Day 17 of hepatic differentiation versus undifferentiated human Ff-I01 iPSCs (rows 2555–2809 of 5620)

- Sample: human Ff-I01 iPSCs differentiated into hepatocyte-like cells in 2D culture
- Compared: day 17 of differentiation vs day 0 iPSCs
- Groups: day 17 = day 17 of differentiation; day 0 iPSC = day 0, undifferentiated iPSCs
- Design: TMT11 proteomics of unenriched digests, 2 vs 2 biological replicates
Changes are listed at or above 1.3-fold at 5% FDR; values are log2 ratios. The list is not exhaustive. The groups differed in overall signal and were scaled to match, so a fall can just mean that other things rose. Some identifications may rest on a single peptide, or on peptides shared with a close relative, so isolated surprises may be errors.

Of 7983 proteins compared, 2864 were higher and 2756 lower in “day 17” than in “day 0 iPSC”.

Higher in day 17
ATP9B (Probable phospholipid-transporting ATPase IIB) [O43861]: +2.2, 2/2 agree, q=0.0008; RDH14 (Retinol dehydrogenase 14) [Q9HBH5]: +2.2, 2/2 agree, q=0.0002; NOMO2 (BOS complex subunit NOMO2) [Q5JPE7]: +2.2, 2/2 agree, q=0.0001; MLYCD (Malonyl-CoA decarboxylase, mitochondrial) [O95822]: +2.2, 2/2 agree, q=0.0003; PLXNA2 (Plexin-A2) [O75051]: +2.2, 2/2 agree, q=0.002; ERO1B (ERO1-like protein beta) [Q86YB8]: +2.2, 2/2 agree, q=0.001; DYNC1I1 (Cytoplasmic dynein 1 intermediate chain 1) [O14576]: +2.2, 2/2 agree, q=0.005; PIGX (Phosphatidylinositol-glycan biosynthesis class X protein) [C9JLT7]: +2.2, 2/2 agree, q=0.006; PI4K2B (Phosphatidylinositol 4-kinase type 2-beta) [Q8TCG2]: +2.2, 2/2 agree, q=0.0005; SERPINE2 (Glia-derived nexin) [P07093]: +2.2, 2/2 agree, q=0.0004; ARL8A (ADP-ribosylation factor-like protein 8A) [Q96BM9]: +2.2, 2/2 agree, q=0.0002; TMEM199 (Transmembrane protein 199) [J3KS81]: +2.2, 2/2 agree, q=0.001; EMC7 (Endoplasmic reticulum membrane protein complex subunit 7) [Q9NPA0]: +2.2, 2/2 agree, q=0.0002; KRT18 (Keratin, type I cytoskeletal 18) [P05783]: +2.2, 2/2 agree, q=0.0002; ETFRF1 (Electron transfer flavoprotein regulatory factor 1) [Q6IPR1]: +2.2, 2/2 agree, q=0.004; SPTBN2 (Spectrin beta chain, non-erythrocytic 2) [O15020]: +2.2, 2/2 agree, q=0.0003; NRAS (GTPase NRas) [P01111]: +2.2, 2/2 agree, q=0.0002; RALA (Ras-related protein Ral-A) [P11233]: +2.2, 2/2 agree, q=0.0002; MREG (Melanoregulin) [Q8N565]: +2.2, 2/2 agree, q=0.004; ERGIC3 (Endoplasmic reticulum-Golgi intermediate compartment protein 3) [H7BXI5]: +2.2, 2/2 agree, q=0.0006; MTIF2 (Translation initiation factor IF-2, mitochondrial) [P46199]: +2.2, 2/2 agree, q=0.0004; SLC38A7 (Sodium-coupled neutral amino acid transporter 7) [Q9NVC3]: +2.2, 2/2 agree, q=0.002; MFSD3 (Major facilitator superfamily domain-containing protein 3) [Q96ES6]: +2.2, 2/2 agree, q=0.003; GNPAT (Dihydroxyacetone phosphate acyltransferase) [O15228]: +2.2, 2/2 agree, q=0.0002; GALNT6 (Polypeptide N-acetylgalactosaminyltransferase 6) [Q8NCL4]: +2.2, 2/2 agree, q=0.004; RAB6A (Ras-related protein Rab-6A) [P20340]: +2.2, 2/2 agree, q=0.0001.
FAM241B (Protein FAM241B) [Q96D05]: +2.2, 2/2 agree, q=0.0009; ABHD16A (Abhydrolase domain-containing protein 16A) [B0UXB6]: +2.2, 2/2 agree, q=0.0005; RAB7A (Ras-related protein Rab-7a) [P51149]: +2.2, 2/2 agree, q=0.0001; HERPUD2 (Homocysteine-responsive endoplasmic reticulum-resident ubiquitin-like domain member 2 protein) [Q9BSE4]: +2.2, 2/2 agree, q=0.001; TGM2 (Protein-glutamine gamma-glutamyltransferase 2) [B4DIT7]: +2.2, 2/2 agree, q=0.001; PPTC7 (Protein phosphatase PTC7 homolog) [Q8NI37]: +2.2, 2/2 agree, q=0.005; PLTP (Phospholipid transfer protein) [B3KUE5]: +2.2, 2/2 agree, q=0.0005; GNAS (Guanine nucleotide-binding protein G(s) subunit alpha isoforms short) [P63092]: +2.2, 2/2 agree, q=0.0002; TMF1 (TATA element modulatory factor) [P82094]: +2.2, 2/2 agree, q=0.0002; NUDT19 (Acyl-coenzyme A diphosphatase NUDT19) [A8MXV4]: +2.2, 2/2 agree, q=0.0008; JOSD1 (Josephin-1) [B0QY58]: +2.2, 2/2 agree, q=0.007; RETREG3 (Reticulophagy regulator 3) [Q86VR2]: +2.2, 2/2 agree, q=0.0009; ARHGAP10 (Rho GTPase-activating protein 10) [A1A4S6]: +2.2, 2/2 agree, q=0.0009; MAGT1 (Dolichyl-diphosphooligosaccharide--protein glycosyltransferase subunit MAGT1) [Q9H0U3]: +2.2, 2/2 agree, q=0.0003; B3GALT6 (Beta-1,3-galactosyltransferase 6) [Q96L58]: +2.2, 2/2 agree, q=0.0008; DNAJB12 (DnaJ homolog subfamily B member 12) [Q9NXW2]: +2.2, 2/2 agree, q=0.0005; IFI30 (Gamma-interferon-inducible lysosomal thiol reductase) [P13284]: +2.2, 2/2 agree, q=0.003; TMEM259 (Membralin) [Q4ZIN3]: +2.2, 2/2 agree, q=0.004; GNA13 (Guanine nucleotide-binding protein subunit alpha-13) [Q14344]: +2.2, 2/2 agree, q=0.0003; PLA2G15 (Lysosomal phospholipase A and acyltransferase) [Q8NCC3]: +2.2, 2/2 agree, q=0.0003; OGFRL1 (Opioid growth factor receptor-like protein 1) [Q5TC84]: +2.1, 2/2 agree, q=0.01; S1PR2 (Sphingosine 1-phosphate receptor 2) [O95136]: +2.1, 2/2 agree, q=0.007; FRMD8 (FERM domain-containing protein 8) [Q9BZ67]: +2.1, 2/2 agree, q=0.0009; PLEKHA7 (Pleckstrin homology domain-containing family A member 7) [E9PKC0]: +2.1, 2/2 agree, q=0.0008; CLU (Clusterin) [P10909]: +2.1, 2/2 agree, q=0.0003; CHST3 (Carbohydrate sulfotransferase 3) [Q7LGC8]: +2.1, 2/2 agree, q=0.005.
C6orf120 (UPF0669 protein C6orf120) [J3KQ97]: +2.1, 2/2 agree, q=0.0009; GPAM (Glycerol-3-phosphate acyltransferase 1, mitochondrial) [Q9HCL2]: +2.1, 2/2 agree, q=0.0006; PRSS35 (Inactive serine protease 35) [Q8N3Z0]: +2.1, 2/2 agree, q=0.01; SAMD8 (Sphingomyelin synthase-related protein 1) [Q5JSC9]: +2.1, 2/2 agree, q=0.01; GOLIM4 (Golgi integral membrane protein 4) [O00461]: +2.1, 2/2 agree, q=0.0002; MTFR1 (Mitochondrial fission regulator 1) [E5RJS5]: +2.1, 2/2 agree, q=0.0008; TMTC3 (Protein O-mannosyl-transferase TMTC3) [Q6ZXV5]: +2.1, 2/2 agree, q=0.0002; SEPT8 (Septin-8) [A6NMH6]: +2.1, 2/2 agree, q=0.0003; ENPP1 (Ectonucleotide pyrophosphatase/phosphodiesterase family member 1) [P22413]: +2.1, 2/2 agree, q=0.0004; TMED2 (Transmembrane emp24 domain-containing protein 2) [Q15363]: +2.1, 2/2 agree, q=0.0004; ALAS1 (5-aminolevulinate synthase, non-specific, mitochondrial) [P13196]: +2.1, 2/2 agree, q=0.0003; ZFPL1 (Zinc finger protein-like 1) [O95159]: +2.1, 2/2 agree, q=0.0003; B4GALT3 (Beta-1,4-galactosyltransferase 3) [O60512]: +2.1, 2/2 agree, q=0.01; DNAJC5 (DnaJ homolog subfamily C member 5) [Q9H3Z4]: +2.1, 2/2 agree, q=0.0003; RASA4B (Ras GTPase-activating protein 4) [F5GXT2]: +2.1, 2/2 agree, q=0.002; TMEM165 (Putative divalent cation/proton antiporter TMEM165) [Q9HC07]: +2.1, 2/2 agree, q=0.001; PYGL (Glycogen phosphorylase, liver form) [P06737]: +2.1, 2/2 agree, q=0.0006; SLC41A3 (Solute carrier family 41 member 3) [Q96GZ6]: +2.1, 2/2 agree, q=0.005; RBM47 (RNA-binding protein 47) [A0AV96]: +2.1, 2/2 agree, q=0.0003; MAP7D2 (MAP7 domain-containing protein 2) [F5GYC2]: +2.1, 2/2 agree, q=0.003; ABCA7 (Phospholipid-transporting ATPase ABCA7) [Q8IZY2]: +2.1, 2/2 agree, q=0.008; ACO2 (Aconitate hydratase, mitochondrial) [A2A274]: +2.1, 2/2 agree, q=0.0002; SDC1 (Syndecan-1) [P18827]: +2.1, 2/2 agree, q=0.0005; RTN1 (Reticulon-1) [Q16799]: +2.1, 2/2 agree, q=0.005; ERRFI1 (ERBB receptor feedback inhibitor 1) [Q9UJM3]: +2.1, 2/2 agree, q=0.002; OPA3 (Optic atrophy 3 protein) [Q9H6K4]: +2.1, 2/2 agree, q=0.001.
CTNND2 (Catenin delta-2) [Q9UQB3]: +2.1, 2/2 agree, q=0.003; LYRM4 (LYR motif-containing protein 4) [Q9HD34]: +2.1, 2/2 agree, q=0.02; BAMBI (BMP and activin membrane-bound inhibitor homolog) [Q13145]: +2.1, 2/2 agree, q=0.002; UFL1 (E3 UFM1-protein ligase 1) [O94874]: +2.1, 2/2 agree, q=0.0002; TMX2 (Thioredoxin-related transmembrane protein 2) [Q9Y320]: +2.1, 2/2 agree, q=0.0004; VAPB (Vesicle-associated membrane protein-associated protein B/C) [O95292]: +2.1, 2/2 agree, q=0.0006; WDR13 (WD repeat-containing protein 13) [Q9H1Z4]: +2.1, 2/2 agree, q=0.003; SLC7A2 (Cationic amino acid transporter 2) [P52569]: +2.1, 2/2 agree, q=0.002; MRPL55 (Large ribosomal subunit protein mL55) [Q7Z7F7]: +2.1, 2/2 agree, q=0.0006; SPHK2 (Sphingosine kinase 2) [E9PCV4]: +2.1, 2/2 agree, q=0.001; PCNX3 (Pecanex-like protein 3) [Q9H6A9]: +2.1, 2/2 agree, q=0.004; REEP5 (Receptor expression-enhancing protein 5) [Q00765]: +2.1, 2/2 agree, q=0.002; NDUFC2 (NADH dehydrogenase [ubiquinone] 1 subunit C2) [O95298]: +2.1, 2/2 agree, q=0.0002; SPATA20 (Spermatogenesis-associated protein 20) [Q8TB22]: +2.1, 2/2 agree, q=0.0007; DCAKD (Dephospho-CoA kinase domain-containing protein) [K7ESP4]: +2.1, 2/2 agree, q=0.006; SAR1B (Small COPII coat GTPase SAR1B) [Q9Y6B6]: +2.1, 2/2 agree, q=0.0005; UNC93B1 (Protein unc-93 homolog B1) [Q9H1C4]: +2.1, 2/2 agree, q=0.004; MCCC1 (Methylcrotonoyl-CoA carboxylase subunit alpha, mitochondrial) [Q96RQ3]: +2.1, 2/2 agree, q=0.0005; LBR (Delta(14)-sterol reductase LBR) [Q14739]: +2.1, 2/2 agree, q=0.0003; PCNT (Pericentrin) [O95613]: +2.1, 2/2 agree, q=0.03; MTRF1L (Peptide chain release factor 1-like, mitochondrial) [Q9UGC7]: +2.1, 2/2 agree, q=0.005; MMGT1 (ER membrane protein complex subunit 5) [Q8N4V1]: +2.1, 2/2 agree, q=0.0008; RNF11 (RING finger protein 11) [Q9Y3C5]: +2.1, 2/2 agree, q=0.0006; SUCLA2 (Succinyl-CoA ligase) [F5GXC8]: +2.1, 2/2 agree, q=0.0002; RBFA (Putative ribosome-binding factor A, mitochondrial) [Q8N0V3]: +2.1, 2/2 agree, q=0.0009; USP43 (Ubiquitin carboxyl-terminal hydrolase 43) [Q70EL4]: +2.1, 2/2 agree, q=0.007.
NME6 (Nucleoside diphosphate kinase) [C9JQB1]: +2.1, 2/2 agree, q=0.001; ACAD9 (Complex I assembly factor ACAD9, mitochondrial) [Q9H845]: +2.1, 2/2 agree, q=0.0002; FRK (Tyrosine-protein kinase FRK) [P42685]: +2.1, 2/2 agree, q=0.03; LETMD1 (LETM1 domain-containing protein 1) [F8VZA2]: +2.1, 2/2 agree, q=0.005; ALG12 (Dol-P-Man:Man(7)GlcNAc(2)-PP-Dol alpha-1,6-mannosyltransferase) [Q9BV10]: +2.1, 2/2 agree, q=0.02; TMEM222 (Transmembrane protein 222) [H0Y870]: +2.1, 2/2 agree, q=0.0009; COG2 (Conserved oligomeric Golgi complex subunit 2) [Q14746]: +2.0, 2/2 agree, q=0.0003; NDUFS6 (NADH dehydrogenase [ubiquinone] iron-sulfur protein 6, mitochondrial) [O75380]: +2.0, 2/2 agree, q=0.0002; VDAC2 (Non-selective voltage-gated ion channel VDAC2) [P45880]: +2.0, 2/2 agree, q=0.0002; SCYL3 (Protein-associating with the carboxyl-terminal domain of ezrin) [Q8IZE3]: +2.0, 2/2 agree, q=0.003; MT-CO2 (Cytochrome c oxidase subunit 2) [P00403]: +2.0, 2/2 agree, q=0.0002; PDIA3 (Protein disulfide-isomerase A3) [G5EA52]: +2.0, 2/2 agree, q=0.0002; B3GLCT (Beta-1,3-glucosyltransferase) [Q6Y288]: +2.0, 2/2 agree, q=0.001; GOLGB1 (Golgin subfamily B member 1) [Q14789]: +2.0, 2/2 agree, q=0.0002; SPCS3 (Signal peptidase complex subunit 3) [P61009]: +2.0, 2/2 agree, q=0.0003; CERS1 (Ceramide synthase 1) [P27544]: +2.0, 2/2 agree, q=0.004; PDK2 ([Pyruvate dehydrogenase (acetyl-transferring)] kinase isozyme 2, mitochondrial) [Q15119]: +2.0, 2/2 agree, q=0.001; E9PPU0: +2.0, 2/2 agree, q=0.0006; STXBP2 (Syntaxin-binding protein 2) [Q15833]: +2.0, 2/2 agree, q=0.006; PDIA3 (Protein disulfide-isomerase A6) [H7BZJ3]: +2.0, 2/2 agree, q=0.0003; SFXN1 (Sideroflexin-1) [Q9H9B4]: +2.0, 2/2 agree, q=0.0002; CLPTM1L (Lipid scramblase CLPTM1L) [Q96KA5]: +2.0, 2/2 agree, q=0.0008; RAB35 (Ras-related protein Rab-35) [Q15286]: +2.0, 2/2 agree, q=0.0003; ATP5ME (ATP synthase F(0) complex subunit e, mitochondrial) [P56385]: +2.0, 2/2 agree, q=0.0006.

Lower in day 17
TRIM33 (E3 ubiquitin-protein ligase TRIM33) [Q9UPN9]: -1.8, 2/2 agree, q=0.0004; MAPK9 (Mitogen-activated protein kinase 9) [P45984]: -1.8, 2/2 agree, q=0.004; CRKL (Crk-like protein) [P46109]: -1.8, 2/2 agree, q=0.0004; SAMD4B (Protein Smaug homolog 2) [M0QZ22]: -1.8, 2/2 agree, q=0.001; EIF3M (Eukaryotic translation initiation factor 3 subunit M) [Q7L2H7]: -1.8, 2/2 agree, q=0.0005; SSBP3 (Single-stranded DNA-binding protein 3) [Q9BWW4]: -1.8, 2/2 agree, q=0.05; GMEB1 (Glucocorticoid modulatory element-binding protein 1) [Q9Y692]: -1.8, 2/2 agree, q=0.003; MEX3A (RNA-binding protein MEX3A) [A1L020]: -1.8, 2/2 agree, q=0.002; SCPEP1 (Retinoid-inducible serine carboxypeptidase) [Q9HB40]: -1.8, 2/2 agree, q=0.0008; TRIM11 (E3 ubiquitin-protein ligase TRIM11) [Q96F44]: -1.8, 2/2 agree, q=0.006.
UBA6 (Ubiquitin-like modifier-activating enzyme 6) [A0AVT1]: -1.7, 2/2 agree, q=0.0004; ERF (ETS domain-containing transcription factor ERF) [P50548]: -1.7, 2/2 agree, q=0.004; GSK3B (Glycogen synthase kinase-3 beta) [P49841]: -1.7, 2/2 agree, q=0.001; DCAF7 (DDB1- and CUL4-associated factor 7) [P61962]: -1.7, 2/2 agree, q=0.0008; RNF25 (E3 ubiquitin-protein ligase RNF25) [Q96BH1]: -1.7, 2/2 agree, q=0.01; SLC7A6OS (Probable RNA polymerase II nuclear localization protein SLC7A6OS) [Q96CW6]: -1.7, 2/2 agree, q=0.003; EIF4H (Eukaryotic translation initiation factor 4H) [Q15056]: -1.7, 2/2 agree, q=0.0004; WDR47 (WD repeat-containing protein 47) [E9PKZ6]: -1.7, 2/2 agree, q=0.03; DPP3 (Dipeptidyl peptidase 3) [Q9NY33]: -1.7, 2/2 agree, q=0.0008; DNAJC8 (DnaJ homolog subfamily C member 8) [O75937]: -1.7, 2/2 agree, q=0.0004.
HDAC2 (Histone deacetylase 2) [J3KPW7]: -1.7, 2/2 agree, q=0.0003; NCAPD3 (Condensin-2 complex subunit D3) [P42695]: -1.7, 2/2 agree, q=0.01; STRADA (STE20-related kinase adapter protein alpha) [J3QS66]: -1.7, 2/2 agree, q=0.02; ZYX (Zyxin) [Q15942]: -1.7, 2/2 agree, q=0.0004; BRAP (BRCA1-associated protein) [J3KNN7]: -1.7, 2/2 agree, q=0.002; DCP1B (mRNA-decapping enzyme 1B) [Q8IZD4]: -1.7, 2/2 agree, q=0.005; LRRC14 (Leucine-rich repeat-containing protein 14) [Q15048]: -1.7, 2/2 agree, q=0.004; NARS1 (Asparagine--tRNA ligase, cytoplasmic) [O43776]: -1.7, 2/2 agree, q=0.0004; TH1L (Negative elongation factor C/D) [H0UI80]: -1.7, 2/2 agree, q=0.003; CEP170 (Centrosomal protein of 170 kDa) [Q5SW79]: -1.7, 2/2 agree, q=0.0007.
ZNHIT2 (Zinc finger HIT domain-containing protein 2) [Q9UHR6]: -1.7, 2/2 agree, q=0.005; EP300 (Histone acetyltransferase p300) [Q09472]: -1.7, 2/2 agree, q=0.0009; BCAR1 (Breast cancer anti-estrogen resistance protein 1) [P56945]: -1.7, 2/2 agree, q=0.008; ARPIN (Arpin) [Q7Z6K5]: -1.7, 2/2 agree, q=0.001; RCCD1 (RCC1 domain-containing protein 1) [A6NED2]: -1.7, 2/2 agree, q=0.01; PPP2R2A (Serine/threonine-protein phosphatase 2A 55 kDa regulatory subunit B alpha isoform) [P63151]: -1.7, 2/2 agree, q=0.0009; MID1IP1 (Mid1-interacting protein 1) [Q9NPA3]: -1.7, 2/2 agree, q=0.002; SERGEF (Secretion-regulating guanine nucleotide exchange factor) [H0YEV5]: -1.7, 2/2 agree, q=0.02; SESN3 (Sestrin-3) [P58005]: -1.7, 2/2 agree, q=0.02; UBOX5 (RING finger protein 37) [A2A2Q6]: -1.7, 2/2 agree, q=0.02.
ANAPC1 (Anaphase-promoting complex subunit 1) [Q9H1A4]: -1.7, 2/2 agree, q=0.003; NR6A1 (Nuclear receptor subfamily 6 group A member 1) [Q15406]: -1.7, 2/2 agree, q=0.02; GRWD1 (Glutamate-rich WD repeat-containing protein 1) [Q9BQ67]: -1.7, 2/2 agree, q=0.0006; GCN1 (Stalled ribosome sensor GCN1) [Q92616]: -1.7, 2/2 agree, q=0.0009; CFL1 (Cofilin-1) [P23528]: -1.7, 2/2 agree, q=0.0003; IFT140 (Intraflagellar transport protein 140 homolog) [Q96RY7]: -1.7, 2/2 agree, q=0.005; FRMD4A (FERM domain-containing protein 4A) [F8WAN4]: -1.7, 2/2 agree, q=0.008; NR2C2AP (Nuclear receptor 2C2-associated protein) [Q86WQ0]: -1.7, 2/2 agree, q=0.008; S100A11 (Protein S100-A11) [P31949]: -1.7, 2/2 agree, q=0.001; NTHL1 (Endonuclease III-like protein 1) [P78549]: -1.7, 2/2 agree, q=0.004.
DRG1 (Developmentally-regulated GTP-binding protein 1) [Q9Y295]: -1.7, 2/2 agree, q=0.0004; ELAC2 (Zinc phosphodiesterase ELAC protein 2) [Q9BQ52]: -1.7, 2/2 agree, q=0.0008; UNK (RING finger protein unkempt homolog) [Q9C0B0]: -1.7, 2/2 agree, q=0.006; TSEN34 (tRNA-splicing endonuclease subunit Sen34) [E7EQB3]: -1.7, 2/2 agree, q=0.009; ALDH1B1 (Aldehyde dehydrogenase X, mitochondrial) [P30837]: -1.7, 2/2 agree, q=0.0009; UBE2V1 (Ubiquitin-conjugating enzyme E2 variant 1) [Q13404]: -1.7, 2/2 agree, q=0.003; PAN3 (PAN2-PAN3 deadenylation complex subunit PAN3) [Q58A45]: -1.7, 2/2 agree, q=0.004; RNPEP (Aminopeptidase B) [Q9H4A4]: -1.7, 2/2 agree, q=0.001; TTC28 (Tetratricopeptide repeat protein 28) [Q96AY4]: -1.7, 2/2 agree, q=0.004; CHMP7 (Charged multivesicular body protein 7) [Q8WUX9]: -1.7, 2/2 agree, q=0.001.
STK26 (Serine/threonine-protein kinase 26) [Q8NBY1]: -1.7, 2/2 agree, q=0.0003; GTF2E2 (Transcription initiation factor IIE subunit beta) [P29084]: -1.7, 2/2 agree, q=0.0007; OTUD4 (OTU domain-containing protein 4) [G3V0I6]: -1.7, 2/2 agree, q=0.002; CREBBP (CREB-binding protein) [Q92793]: -1.7, 2/2 agree, q=0.003; RERE (Arginine-glutamic acid dipeptide repeats protein) [Q9P2R6]: -1.7, 2/2 agree, q=0.002; BTBD2 (BTB/POZ domain-containing protein 2) [Q9BX70]: -1.7, 2/2 agree, q=0.006; RPAP1 (RNA polymerase II-associated protein 1) [Q9BWH6]: -1.7, 2/2 agree, q=0.002; MTAP (S-methyl-5-thioadenosine phosphorylase) [B4DUC8]: -1.7, 2/2 agree, q=0.0007; KATNA1 (Katanin p60 ATPase-containing subunit A1) [O75449]: -1.7, 2/2 agree, q=0.002; PSMA5 (Proteasome subunit alpha type-5) [P28066]: -1.7, 2/2 agree, q=0.0005.
RAD17 (Cell cycle checkpoint protein RAD17) [O75943]: -1.7, 2/2 agree, q=0.006; FTSJ1 (tRNA (cytidine(32)/guanosine(34)-2'-O)-methyltransferase) [Q9UET6]: -1.7, 2/2 agree, q=0.008; CASP3 (Caspase-3) [P42574]: -1.7, 2/2 agree, q=0.0005; RAB3IP (Rab-3A-interacting protein) [Q96QF0]: -1.7, 2/2 agree, q=0.01; TOP2B (DNA topoisomerase 2-beta) [Q02880]: -1.7, 2/2 agree, q=0.0003; PAIP1 (Polyadenylate-binding protein-interacting protein 1) [Q9H074]: -1.7, 2/2 agree, q=0.0007; GMDS (GDP-mannose 4,6 dehydratase) [O60547]: -1.7, 2/2 agree, q=0.001; CTPS2 (CTP synthase 2) [Q9NRF8]: -1.7, 2/2 agree, q=0.0005; DEK (Protein DEK) [P35659]: -1.7, 2/2 agree, q=0.0007; GATAD1 (GATA zinc finger domain-containing protein 1) [Q8WUU5]: -1.7, 2/2 agree, q=0.002.
NEK9 (Serine/threonine-protein kinase Nek9) [Q8TD19]: -1.7, 2/2 agree, q=0.0006; ZHX2 (Zinc fingers and homeoboxes protein 2) [Q9Y6X8]: -1.7, 2/2 agree, q=0.001; GK (Glycerol kinase) [P32189]: -1.7, 2/2 agree, q=0.008; ANAPC13 (Anaphase-promoting complex subunit 13) [Q9BS18]: -1.7, 2/2 agree, q=0.01; CTDP1 (RNA polymerase II subunit A C-terminal domain phosphatase) [Q9Y5B0]: -1.7, 2/2 agree, q=0.001; RGPD5 (RANBP2-like and GRIP domain-containing protein 5/6) [Q99666]: -1.7, 2/2 agree, q=0.03; YY1 (Transcriptional repressor protein YY1) [P25490]: -1.7, 2/2 agree, q=0.009; RIOX2 (Ribosomal oxygenase 2) [Q8IUF8]: -1.7, 2/2 agree, q=0.004; PRKAB1 (5'-AMP-activated protein kinase subunit beta-1) [Q9Y478]: -1.7, 2/2 agree, q=0.002; GSDMD (Gasdermin-D) [G3V1A6]: -1.7, 2/2 agree, q=0.003.
ANKRD52 (Serine/threonine-protein phosphatase 6 regulatory ankyrin repeat subunit C) [Q8NB46]: -1.7, 2/2 agree, q=0.02; WBP4 (WW domain-binding protein 4) [O75554]: -1.6, 2/2 agree, q=0.006; UBE2H (Ubiquitin-conjugating enzyme E2 H) [C9JZG9]: -1.6, 2/2 agree, q=0.002; RAD18 (E3 ubiquitin-protein ligase RAD18) [Q9NS91]: -1.6, 2/2 agree, q=0.007; KATNAL1 (Katanin p60 ATPase-containing subunit A-like 1) [Q9BW62]: -1.6, 2/2 agree, q=0.004; KLC2 (Kinesin light chain 2) [Q9H0B6]: -1.6, 2/2 agree, q=0.001; NUBP2 (Cytosolic Fe-S cluster assembly factor NUBP2) [Q9Y5Y2]: -1.6, 2/2 agree, q=0.002; CHORDC1 (Cysteine and histidine-rich domain-containing protein 1) [Q9UHD1]: -1.6, 2/2 agree, q=0.0009; RNF123 (E3 ubiquitin-protein ligase RNF123) [C9J266]: -1.6, 2/2 agree, q=0.02; MITD1 (MIT domain-containing protein 1) [Q8WV92]: -1.6, 2/2 agree, q=0.004.
C12orf57 (Protein C10) [Q99622]: -1.6, 2/2 agree, q=0.0009; MAP1S (Microtubule-associated protein 1S) [Q66K74]: -1.6, 2/2 agree, q=0.0005; EIF2D (Eukaryotic translation initiation factor 2D) [P41214]: -1.6, 2/2 agree, q=0.002; POLR3D (DNA-directed RNA polymerase III subunit RPC4) [P05423]: -1.6, 2/2 agree, q=0.004; EXOSC5 (Exosome complex component RRP46) [Q9NQT4]: -1.6, 2/2 agree, q=0.0006; MRI1 (Methylthioribose-1-phosphate isomerase) [Q9BV20]: -1.6, 2/2 agree, q=0.003; TRUB1 (Pseudouridylate synthase TRUB1) [Q8WWH5]: -1.6, 2/2 agree, q=0.006; B1AN89: -1.6, 2/2 agree, q=0.03; FNBP1L (Formin-binding protein 1-like) [Q5T0N5]: -1.6, 2/2 agree, q=0.0004; CBX3 (Chromobox protein homolog 3) [Q13185]: -1.6, 2/2 agree, q=0.0004.
VWA5A (von Willebrand factor A domain-containing protein 5A) [O00534]: -1.6, 2/2 agree, q=0.0007; ORC5 (Origin recognition complex subunit 5) [O43913]: -1.6, 2/2 agree, q=0.002; CTTNBP2NL (CTTNBP2 N-terminal-like protein) [Q9P2B4]: -1.6, 2/2 agree, q=0.0009; EZH2 (Histone-lysine N-methyltransferase EZH2) [Q15910]: -1.6, 2/2 agree, q=0.008; PLCG2 (1-phosphatidylinositol 4,5-bisphosphate phosphodiesterase gamma-2) [P16885]: -1.6, 2/2 agree, q=0.001; KPNA6 (Importin subunit alpha-7) [O60684]: -1.6, 2/2 agree, q=0.0006; AGAP1 (Arf-GAP with GTPase, ANK repeat and PH domain-containing protein 1) [Q9UPQ3]: -1.6, 2/2 agree, q=0.008; POLR1H (DNA-directed RNA polymerase I subunit RPA12) [Q9P1U0]: -1.6, 2/2 agree, q=0.007; SART3 (Spliceosome associated factor 3, U4/U6 recycling protein) [Q15020]: -1.6, 2/2 agree, q=0.0004; MTF2 (Metal-response element-binding transcription factor 2) [Q9Y483]: -1.6, 2/2 agree, q=0.004.
MAPK10 (Mitogen-activated protein kinase 10) [P53779]: -1.6, 2/2 agree, q=0.02; ST13 (Hsc70-interacting protein) [P50502]: -1.6, 2/2 agree, q=0.001; PFKFB3 (6-phosphofructo-2-kinase/fructose-2,6-bisphosphatase 3) [Q5W015]: -1.6, 2/2 agree, q=0.007; NIF3L1 (NIF3-like protein 1) [Q9GZT8]: -1.6, 2/2 agree, q=0.0008; CENPF (Centromere protein F) [P49454]: -1.6, 2/2 agree, q=0.0006; FAM193A (Protein FAM193A) [P78312]: -1.6, 2/2 agree, q=0.004; LOXL2 (Lysyl oxidase homolog 2) [H0YAR1]: -1.6, 2/2 agree, q=0.02.